## Uncharacterized protein YdiE (ydiE) in Escherichia coli

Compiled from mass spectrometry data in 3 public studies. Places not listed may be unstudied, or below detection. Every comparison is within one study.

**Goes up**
uropathogenic Escherichia coli CFT073 cells grown in MOPS glucose minimal medium | fur ryhB double deletion vs wild type, aerobic growth | 24x (n=3)
Escherichia coli K-12 MG1655 cells grown in MOPS glucose minimal medium | fur deletion vs wild type, aerobic growth | 130x (n=3)
Escherichia coli K-12 MG1655 cells grown in MOPS glucose minimal medium | fur ryhB double deletion vs wild type, aerobic growth | 150x (n=3)
Escherichia coli BW25113 cells grown anaerobically in LB with nitrate | 2,2'-dipyridyl (iron chelation) vs no chelator, in tusA deletion | quantified only in ΔtusA + dipyridyl (n=3)

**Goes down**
soluble fraction of E. coli delta metC cells grown in minimal medium to stationary phase | Resc4 expression vs natural metC expression | quantified only in metC soluble (n=3)